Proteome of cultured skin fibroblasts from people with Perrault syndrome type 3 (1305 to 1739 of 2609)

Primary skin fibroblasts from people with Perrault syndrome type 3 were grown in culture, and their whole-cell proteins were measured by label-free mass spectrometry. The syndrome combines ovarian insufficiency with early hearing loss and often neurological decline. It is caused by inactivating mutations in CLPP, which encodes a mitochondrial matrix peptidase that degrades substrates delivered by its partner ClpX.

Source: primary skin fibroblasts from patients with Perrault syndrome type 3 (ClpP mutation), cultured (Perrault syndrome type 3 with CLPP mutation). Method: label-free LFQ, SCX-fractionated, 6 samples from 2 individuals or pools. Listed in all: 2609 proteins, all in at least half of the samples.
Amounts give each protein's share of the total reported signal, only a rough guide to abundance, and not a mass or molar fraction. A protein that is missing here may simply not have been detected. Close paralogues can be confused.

1305. SQSTM1: 85 ppm
1306. GFM1: 85 ppm
1307. STX7: 85 ppm
1308. EZR: 85 ppm
1309. HS1BP3: 85 ppm
1310. SHPK: 85 ppm
1311. DCN: 85 ppm
1312. LSM14A: 85 ppm
1313. ALDH16A1: 85 ppm, seen in 5 of 6
1314. NHERF1: 85 ppm
1315. CSNK2A1/CSNK2A3: 85 ppm
1316. GOPC: 84 ppm
1317. NEXN: 84 ppm, seen in 5 of 6
1318. CACYBP: 84 ppm
1319. NEMF: 84 ppm
1320. ROCK1: 84 ppm
1321. USP47: 84 ppm
1322. PPL: 84 ppm
1323. ACTR1B: 84 ppm, seen in 5 of 6
1324. ACOT7: 84 ppm
1325. SRP68: 83 ppm
1326. PLXNB2: 83 ppm
1327. SARNP: 83 ppm
1328. CDC42EP4: 83 ppm
1329. RMDN3: 83 ppm
1330. ERGIC2: 83 ppm
1331. PPP1CB: 82 ppm, seen in 4 of 6
1332. WASL: 82 ppm
1333. PSD3: 82 ppm
1334. ARMCX2: 82 ppm
1335. HNRNPL: 82 ppm, seen in 5 of 6
1336. LPCAT1: 82 ppm
1337. FN3KRP: 82 ppm
1338. CNTNAP1: 82 ppm
1339. EFHD2: 82 ppm
1340. PFDN4: 81 ppm
1341. PSIP1: 81 ppm, seen in 4 of 6
1342. MFF: 81 ppm
1343. SRRM1: 81 ppm
1344. PGP: 81 ppm
1345. ARIH1: 81 ppm, seen in 5 of 6
1346. DCPS: 81 ppm
1347. SAMM50: 81 ppm
1348. SFPQ: 81 ppm
1349. TP53I3: 80 ppm
1350. LAMB2: 80 ppm
1351. DDRGK1: 80 ppm
1352. GCC2: 80 ppm
1353. PXDN: 80 ppm
1354. RABEP1: 80 ppm
1355. COPS2: 80 ppm
1356. AGK: 80 ppm
1357. GTF2F1: 79 ppm
1358. PLA2G4A: 79 ppm
1359. STRN4: 79 ppm
1360. SPR: 79 ppm
1361. EPS15L1: 79 ppm
1362. ABR: 79 ppm
1363. NT5E: 79 ppm
1364. TSFM: 79 ppm, seen in 5 of 6
1365. APP: 79 ppm
1366. TIPRL: 79 ppm
1367. EIF3E: 79 ppm
1368. HAGH: 79 ppm
1369. ABCB6: 78 ppm
1370. USP24: 78 ppm
1371. NUCKS1: 78 ppm
1372. FRMD6: 78 ppm
1373. COG1: 78 ppm
1374. HSPA12A: 78 ppm
1375. CYFIP1: 78 ppm
1376. PRKG1: 78 ppm
1377. PVR: 78 ppm
1378. COPS3: 78 ppm, seen in 5 of 6
1379. SRP14: 78 ppm, seen in 5 of 6
1380. NDUFS3: 77 ppm
1381. CASK: 77 ppm
1382. WDR13: 77 ppm
1383. MMUT: 77 ppm
1384. TKFC: 77 ppm
1385. SYNJ2BP: 77 ppm
1386. ARHGAP17: 77 ppm
1387. MYO6: 77 ppm
1388. SNRNP70: 77 ppm
1389. COPZ1: 77 ppm
1390. SYAP1: 77 ppm
1391. TAB1: 77 ppm
1392. H1-10: 76 ppm
1393. GTF2I: 76 ppm
1394. KHDRBS1: 76 ppm, seen in 4 of 6
1395. EPS15: 76 ppm
1396. PTPRS: 76 ppm
1397. RBFOX2/RBFOX1: 76 ppm
1398. TBCE: 76 ppm
1399. VPS13C: 75 ppm
1400. SHOC2: 75 ppm
1401. UBXN1: 75 ppm
1402. ECI2: 75 ppm, seen in 5 of 6
1403. SLC39A7: 75 ppm
1404. MID1: 75 ppm, seen in 5 of 6
1405. HOOK3: 75 ppm
1406. PMPCB: 75 ppm
1407. TAOK1: 75 ppm
1408. RRAGC: 75 ppm
1409. TBC1D9B: 74 ppm
1410. CHORDC1: 74 ppm
1411. PPP3CB: 74 ppm
1412. NUMBL: 74 ppm
1413. NAGLU: 74 ppm
1414. DRG1: 74 ppm
1415. DYNC2H1: 74 ppm
1416. EML3: 74 ppm
1417. TSC22D1: 74 ppm
1418. NLN: 74 ppm
1419. CZIB: 74 ppm
1420. EXOC8: 73 ppm
1421. PSMB2: 73 ppm
1422. RDH14: 73 ppm, seen in 5 of 6
1423. FLRT2: 73 ppm
1424. OGFR: 73 ppm
1425. OPLAH: 73 ppm
1426. GRWD1: 73 ppm
1427. NRP1: 73 ppm
1428. CHMP4B: 73 ppm
1429. NECTIN2: 73 ppm, seen in 4 of 6
1430. FTL: 73 ppm
1431. AGTRAP: 73 ppm
1432. POLR2H: 73 ppm
1433. NT5C2: 73 ppm
1434. UBXN7: 72 ppm
1435. VAMP7: 72 ppm
1436. PITRM1: 72 ppm
1437. MYO9B: 72 ppm
1438. EIF4E: 72 ppm
1439. PSAP: 72 ppm, seen in 5 of 6
1440. AHCYL2: 72 ppm, seen in 5 of 6
1441. TUBG1/TUBG2: 72 ppm
1442. DENND10/DENND10P1: 72 ppm
1443. GLB1: 72 ppm
1444. PDLIM1: 71 ppm
1445. PAWR: 71 ppm
1446. ARFGAP2: 71 ppm
1447. ATXN10: 71 ppm
1448. HK2: 71 ppm
1449. OGA: 71 ppm
1450. PDLIM4: 71 ppm
1451. ATP6AP1: 71 ppm
1452. STK39: 71 ppm
1453. ETHE1: 71 ppm
1454. POFUT2: 71 ppm, seen in 5 of 6
1455. CNOT1: 71 ppm
1456. DDX6: 71 ppm
1457. PPP6R1: 71 ppm, seen in 5 of 6
1458. PLEKHO2: 70 ppm
1459. TSG101: 70 ppm
1460. SORD: 70 ppm
1461. CHCHD2/CHCHD2P9: 70 ppm
1462. ATP6V1E1: 70 ppm
1463. GLG1: 70 ppm
1464. MME: 70 ppm
1465. ACACA: 70 ppm
1466. GSTK1: 70 ppm
1467. EXOC3: 70 ppm
1468. ASAP1: 70 ppm
1469. HMBS: 70 ppm
1470. RAB3GAP2: 70 ppm
1471. Q6ZSR9 (Uncharacterized protein FLJ45252): 70 ppm
1472. CRYZL1: 70 ppm
1473. TRIO: 70 ppm
1474. SERPINE1: 69 ppm
1475. KPNA4: 69 ppm
1476. BZW1: 69 ppm, seen in 4 of 6
1477. PPM1A: 69 ppm
1478. NAP1L1: 69 ppm
1479. ARHGEF10: 69 ppm
1480. GBP1: 69 ppm
1481. CDC42EP3: 69 ppm, seen in 4 of 6
1482. ITGA2: 69 ppm
1483. TBC1D5: 69 ppm
1484. RBBP4: 69 ppm
1485. MAN2C1: 69 ppm, seen in 5 of 6
1486. KPNA3: 68 ppm
1487. TOMM22: 68 ppm
1488. ACAT2: 68 ppm
1489. GPS1: 68 ppm
1490. SLC38A10: 68 ppm
1491. SLC25A22/SLC25A18: 68 ppm
1492. PTPN23: 68 ppm
1493. ERBIN: 68 ppm
1494. STX4: 68 ppm
1495. SLC12A2: 68 ppm
1496. YIPF5: 67 ppm, seen in 4 of 6
1497. MCM2: 67 ppm
1498. OPTN: 67 ppm
1499. ITGB5: 67 ppm
1500. AK3: 67 ppm, seen in 5 of 6
1501. XPO7: 67 ppm
1502. BTF3L4: 67 ppm
1503. CBX3: 67 ppm
1504. SLC27A1: 67 ppm
1505. CES2: 67 ppm
1506. HINT2: 67 ppm
1507. THBS2: 67 ppm
1508. SIRPA/SIRPB1: 67 ppm
1509. CDH11: 66 ppm
1510. RWDD1: 66 ppm
1511. NFU1: 66 ppm
1512. CUL1: 66 ppm
1513. CLASP1: 66 ppm
1514. NUCB2: 66 ppm
1515. PPP3CA: 66 ppm, seen in 5 of 6
1516. GIGYF2: 66 ppm
1517. SEC24B: 66 ppm
1518. PRPSAP1: 66 ppm
1519. UBLCP1: 66 ppm, seen in 5 of 6
1520. RNF213: 65 ppm
1521. ADSS2: 65 ppm
1522. MRPS31: 65 ppm
1523. CYB5B: 65 ppm, seen in 5 of 6
1524. TRIP10: 65 ppm
1525. AP2S1: 65 ppm, seen in 5 of 6
1526. CCDC50: 65 ppm
1527. ACTL6A: 65 ppm, seen in 5 of 6
1528. APOOL: 65 ppm, seen in 5 of 6
1529. DNAJB1: 64 ppm
1530. MCM7: 64 ppm
1531. UBE3A: 64 ppm
1532. TRAM1: 64 ppm
1533. TTLL12: 64 ppm
1534. PPID: 64 ppm
1535. MPRIP: 64 ppm
1536. DLG5: 64 ppm, seen in 5 of 6
1537. GAK: 64 ppm
1538. PDLIM2: 64 ppm
1539. MPI: 64 ppm
1540. BPNT2: 64 ppm
1541. MAPK7: 64 ppm
1542. TPMT: 64 ppm
1543. IMPDH1: 64 ppm
1544. PC: 64 ppm
1545. B2M: 64 ppm, seen in 5 of 6
1546. NENF: 63 ppm
1547. NAA15: 63 ppm
1548. PHLDA3: 63 ppm, seen in 5 of 6
1549. PRPF19: 63 ppm
1550. CAPS: 63 ppm
1551. LARP4B: 63 ppm, seen in 5 of 6
1552. PNPT1: 63 ppm
1553. ME2: 63 ppm
1554. CNOT7: 63 ppm
1555. NUP214: 63 ppm
1556. CYRIB: 63 ppm
1557. PPP1CA: 63 ppm
1558. CPOX: 63 ppm
1559. THUMPD1: 63 ppm
1560. NOMO2/NOMO3: 63 ppm
1561. HMGCL: 62 ppm
1562. PDE12: 62 ppm
1563. SH3BP5L: 62 ppm, seen in 5 of 6
1564. PYGL: 62 ppm
1565. WASHC5: 62 ppm
1566. NSUN2: 62 ppm
1567. DYNC1LI1: 62 ppm
1568. SPG21: 62 ppm
1569. TIMMDC1: 62 ppm
1570. MRI1: 62 ppm
1571. COL18A1: 62 ppm
1572. PWP1: 62 ppm
1573. CYBC1: 62 ppm
1574. CIAPIN1: 62 ppm
1575. STK38: 61 ppm
1576. USP15: 61 ppm
1577. HNRNPLL: 61 ppm
1578. TNC: 61 ppm
1579. DOCK1: 61 ppm
1580. SRRT: 61 ppm
1581. RO60: 61 ppm
1582. STXBP5: 61 ppm
1583. HNRNPA1: 61 ppm
1584. ARHGAP29: 61 ppm
1585. HTRA2: 60 ppm
1586. GSK3B: 60 ppm
1587. SLC27A3: 60 ppm
1588. APLP2: 60 ppm
1589. ZNF207: 60 ppm
1590. SCRIB: 60 ppm
1591. CCDC6: 60 ppm
1592. GUK1: 60 ppm, seen in 5 of 6
1593. MCM3: 60 ppm
1594. NRDC: 60 ppm
1595. API5: 60 ppm
1596. SLC25A13: 60 ppm
1597. CPD: 60 ppm
1598. CUL4A: 60 ppm
1599. TRIP6: 60 ppm
1600. HSPA13: 60 ppm
1601. GNA11: 60 ppm, seen in 5 of 6
1602. ABHD10: 59 ppm
1603. VPS26C: 59 ppm
1604. IFT27: 59 ppm
1605. NIBAN1: 59 ppm
1606. SASH1: 59 ppm
1607. LARP1: 59 ppm
1608. SUPT5H: 59 ppm
1609. POLDIP2: 59 ppm
1610. RELCH: 59 ppm
1611. RABL6: 59 ppm
1612. RNF214: 59 ppm
1613. LBR: 59 ppm
1614. GIT2: 59 ppm
1615. PCCB: 58 ppm
1616. AFG3L2: 58 ppm
1617. RBM12: 58 ppm
1618. ELMO2: 58 ppm
1619. UBE2O: 58 ppm
1620. ABCF3: 58 ppm
1621. IGF2BP1: 58 ppm
1622. RPS6KA3: 58 ppm
1623. PCYT2: 58 ppm, seen in 5 of 6
1624. ECE1: 57 ppm
1625. HNRNPR: 57 ppm
1626. WASHC3: 57 ppm, seen in 4 of 6
1627. RBMX/RBMXL1: 57 ppm
1628. HCFC1: 57 ppm
1629. TBC1D23: 57 ppm
1630. HSD17B11: 57 ppm
1631. PANK4: 57 ppm
1632. SMTN: 57 ppm, seen in 5 of 6
1633. FDXR: 57 ppm
1634. PSMD12: 57 ppm
1635. ANK2: 57 ppm
1636. NHLRC2: 56 ppm
1637. ATP6V1C1: 56 ppm
1638. KCTD10: 56 ppm, seen in 5 of 6
1639. MCM5: 56 ppm
1640. DIAPH2: 56 ppm, seen in 5 of 6
1641. SEPTIN6: 56 ppm
1642. NTPCR: 56 ppm
1643. CAMLG: 56 ppm
1644. PPP4R1: 56 ppm
1645. POSTN: 56 ppm
1646. ABRAXAS2: 56 ppm
1647. TSN: 56 ppm
1648. DHX29: 56 ppm
1649. NAV1: 56 ppm
1650. STAM: 55 ppm
1651. EIF1: 55 ppm, seen in 5 of 6
1652. RAB11B: 55 ppm
1653. PPP1R2B/PPP1R2: 55 ppm
1654. NUP50: 55 ppm, seen in 4 of 6
1655. LUZP1: 55 ppm
1656. LLGL1: 55 ppm
1657. LTV1: 55 ppm
1658. RAB3GAP1: 55 ppm
1659. STX5: 55 ppm
1660. DPP9: 55 ppm
1661. PRRC2A: 55 ppm
1662. SCRN2: 54 ppm, seen in 4 of 6
1663. NSDHL: 54 ppm
1664. LEMD2: 54 ppm
1665. DDX42: 54 ppm
1666. GEMIN5: 54 ppm
1667. EIF2AK4: 54 ppm
1668. TBC1D10B: 54 ppm
1669. TGFBI: 54 ppm
1670. IDE: 54 ppm
1671. MYO18A: 54 ppm
1672. NIF3L1: 54 ppm
1673. SF3B3: 54 ppm
1674. NUP155: 53 ppm
1675. SSRP1: 53 ppm
1676. IRGQ: 53 ppm
1677. VPS36: 53 ppm
1678. ACSL1: 53 ppm, seen in 5 of 6
1679. TGFBR3: 53 ppm
1680. UFSP2: 53 ppm
1681. BABAM1: 53 ppm, seen in 4 of 6
1682. PPP6R2: 53 ppm
1683. TMTC3: 53 ppm
1684. RPAP3: 53 ppm
1685. VAC14: 52 ppm
1686. BIRC6: 52 ppm
1687. PAFAH1B3: 52 ppm
1688. RIC8A: 52 ppm, seen in 5 of 6
1689. VPS18: 52 ppm, seen in 5 of 6
1690. PDPR: 52 ppm
1691. MARK2: 52 ppm
1692. EPS8L2: 52 ppm, seen in 5 of 6
1693. COG5: 52 ppm, seen in 5 of 6
1694. RAB9A: 52 ppm
1695. RTRAF: 52 ppm
1696. AKR7A2/AKR7L: 52 ppm, seen in 5 of 6
1697. BET1: 52 ppm, seen in 5 of 6
1698. DNAJC10: 52 ppm, seen in 5 of 6
1699. APEX1: 52 ppm
1700. PPP1R21: 52 ppm
1701. ANO10: 52 ppm
1702. SCFD2: 52 ppm
1703. COPS5: 52 ppm, seen in 4 of 6
1704. PTCD3: 52 ppm
1705. CLPTM1: 52 ppm
1706. DLG1: 51 ppm
1707. LSM8: 51 ppm
1708. PDXDC1: 51 ppm
1709. TMED4: 51 ppm, seen in 5 of 6
1710. FKBP11: 51 ppm
1711. WASF3: 51 ppm
1712. TIGAR: 51 ppm, seen in 5 of 6
1713. HSPG2: 51 ppm
1714. PI4K2A: 51 ppm
1715. SUMO1/SUMO1P1: 51 ppm, seen in 5 of 6
1716. CDK4: 51 ppm
1717. PIEZO1: 51 ppm
1718. MRE11: 51 ppm
1719. SF1: 50 ppm
1720. ITSN1: 50 ppm
1721. SUPT16H: 50 ppm
1722. SYNC: 50 ppm
1723. GIPC1: 50 ppm
1724. ZC3H18: 50 ppm
1725. ATP6V0D1: 50 ppm, seen in 5 of 6
1726. ADPGK: 50 ppm, seen in 4 of 6
1727. RABGAP1: 50 ppm
1728. MAP2K4: 50 ppm, seen in 5 of 6
1729. TSC2: 50 ppm
1730. MOSPD2: 50 ppm
1731. SNX12: 50 ppm, seen in 5 of 6
1732. PSMD6: 50 ppm
1733. ATG7: 50 ppm
1734. SNTB2: 49 ppm, seen in 5 of 6
1735. CD109: 49 ppm
1736. ATP6V1D: 49 ppm, seen in 4 of 6
1737. GPHN: 49 ppm
1738. CTSA: 49 ppm, seen in 5 of 6
1739. MAPK14: 49 ppm, seen in 4 of 6